**Polar stool metabolites in ulcerative colitis compared with non-IBD controls (HILIC positive mode)**

Stool from people with ulcerative colitis was compared with stool from people without inflammatory bowel disease by HILIC–mass spectrometry in positive ion mode. Ulcerative colitis is a chronic inflammation of the colonic mucosa that starts at the rectum. It is associated with altered gut microbial communities.

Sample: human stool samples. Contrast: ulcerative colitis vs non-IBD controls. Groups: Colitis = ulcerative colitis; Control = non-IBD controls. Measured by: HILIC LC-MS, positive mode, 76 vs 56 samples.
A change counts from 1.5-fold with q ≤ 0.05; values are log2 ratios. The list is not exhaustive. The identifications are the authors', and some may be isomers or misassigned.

Of 96 compounds compared, 1 was higher and 1 lower in “Colitis” than in “Control”.

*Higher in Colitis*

| compound | log2 fold change | q |
| --- | --- | --- |
| Taurine | +3.0 | 0.03 |

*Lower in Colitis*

| molecule | log2 fold change | q |
| --- | --- | --- |
| Pantothenic acid | -0.9 | 0.05 |

Taurine (up 8.0-fold) and pantothenic acid (down 1.9-fold) pass the threshold. Taurine in stool can come from host secretions and from bacterial deconjugation of taurine-linked bile acids.